Proteins co-purifying with tagged TcFOP in Trypanosoma cruzi Dm28c

TcFOP, the T. cruzi relative of Friend of PRMT1 (also called CHTOP, a TREX mRNA export adaptor in animals), was tagged and affinity-purified from cultured T. cruzi Dm28c cells. Its co-purifying proteins were compared with those recovered from untagged wild-type cells treated the same way. Trypanosomes make mRNAs by polycistronic transcription and trans-splicing and export them through partly divergent machinery.

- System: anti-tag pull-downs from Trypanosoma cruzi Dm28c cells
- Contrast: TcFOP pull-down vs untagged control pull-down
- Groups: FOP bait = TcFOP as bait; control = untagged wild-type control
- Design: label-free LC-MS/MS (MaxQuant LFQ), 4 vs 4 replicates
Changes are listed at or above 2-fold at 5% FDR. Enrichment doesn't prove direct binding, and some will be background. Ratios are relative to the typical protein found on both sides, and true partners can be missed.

Of 59 proteins compared, 18 were enriched.

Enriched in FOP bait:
polyadenylate-binding protein, putative (TcCLB.508461.140): 10-fold, 4/4 agree; RNA-binding protein, putative (TcCLB.510755.120): 9.8-fold, 4/4 agree; ATP-dependent RNA helicase HEL67 (TcCLB.511285.120): 8.5-fold, 4/4 agree; 40S ribosomal protein S4, putative (TcCLB.511051.50): 6.2-fold, 4/4 agree; 40S ribosomal protein S6, putative (TcCLB.506241.170): 4.5-fold, 4/4 agree; GMP reductase (TcCLB.506519.130): 3.7-fold, 3/3 agree; Small ribosomal subunit protein eS1B (Tc00.1047053511001.9/Tc00.1047053503635.59): 3.4-fold, 4/4 agree; 40S ribosomal protein S3, putative (TcCLB.509353.30): 3-fold, 4/4 agree; 60S ribosomal protein L13, putative (TcCLB.510323.30): 2.7-fold, 4/4 agree; 40S ribosomal protein S16, putative (TcCLB.507513.70): 2.6-fold, 4/4 agree; 60S ribosomal protein L10, putative (TcCLB.510579.80): 2.4-fold, 3/3 agree; 40S ribosomal protein S18, putative (TcCLB.506679.94): 2-fold, 4/4 agree.

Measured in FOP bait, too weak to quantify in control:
Chromatin target of PRMT1 protein C-terminal domain-containing protein (TcCLB.509033.80): 4/4 replicates; ribosomal protein L21E (60S), putative (TcCLB.507251.20): 4/4 replicates; ATP-dependent RNA helicase FAL1, putative (TcCLB.506587.40): 4/4 replicates; importin beta-1 subunit, putative (TcCLB.504105.150): 4/4 replicates; 40S ribosomal protein S11, putative (TcCLB.511139.20): 4/4 replicates; NTF2 domain-containing protein (TcCLB.511367.220): 4/4 replicates.

Poly(A)-binding protein, an RNA-binding protein and the helicase HEL67 are the most enriched, together with many small and large ribosomal subunit proteins, which fits capture of mRNA-protein particles. Importin beta-1, the helicase FAL1 and an NTF2 domain protein were detected only with the bait, as was a protein carrying the C-terminal domain of chromatin target of PRMT1, the family to which FOP belongs. Ribosomal proteins are frequent background in RNA-binding pull-downs, so their enrichment may partly reflect bridging through RNA.